# Drosophila melanogaster Dmel\CG7632 (SD17025p)

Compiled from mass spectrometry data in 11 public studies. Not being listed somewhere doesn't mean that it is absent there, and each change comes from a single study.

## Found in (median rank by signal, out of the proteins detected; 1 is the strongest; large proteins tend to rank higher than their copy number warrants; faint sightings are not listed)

  whole body — no. 1400 of 4300 (2 studies, 1100 to 1700)
  prepupa — no. 2200 of 6900 (1 study)
  larva — no. 2000 of 5100 (2 studies, 1800 to 2100)
  testis — no. 2100 of 5700 (1 study)
  flight muscle — no. 1300 of 2200 (1 study)
  head — no. 2300 of 5300 (3 studies, 1700 to 2400)

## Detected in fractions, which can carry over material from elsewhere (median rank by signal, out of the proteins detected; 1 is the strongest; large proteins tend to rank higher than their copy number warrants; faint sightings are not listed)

  L2-4 cells, soluble nuclear extract — no. 880 of 3800 (1 study)

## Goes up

  POLγ exonuclease-deficient mtDNA mutator vs tamas wild-type control [fat body of third instar Drosophila melanogaster larvae]: 3-fold (n=4)
  P. entomophila infection (6 h) vs uninfected [dissected guts of adult male Drosophila melanogaster]: 2.5-fold (n=5)
  P. entomophila infection (16 h) vs uninfected [dissected guts of adult male Drosophila melanogaster]: 2.7-fold (n=5)
  P. entomophila infection (16 h) vs uninfected [dissected guts of adult female Drosophila melanogaster]: 4.5-fold (n=5)
  POLγ exonuclease-deficient mtDNA mutator vs tamas wild-type control [whole third instar Drosophila melanogaster larvae]: 1.6-fold (n=4)
  Lsp2 knockdown vs control [Drosophila melanogaster prepupae]: 1.6-fold (n=6)

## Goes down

  salm knockdown vs wild type [indirect flight muscles of adult Drosophila melanogaster]: 1.7-fold (n=2)

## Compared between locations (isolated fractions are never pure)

  jump muscle vs flight muscle [Drosophila melanogaster]: 4.1-fold lower (n=2)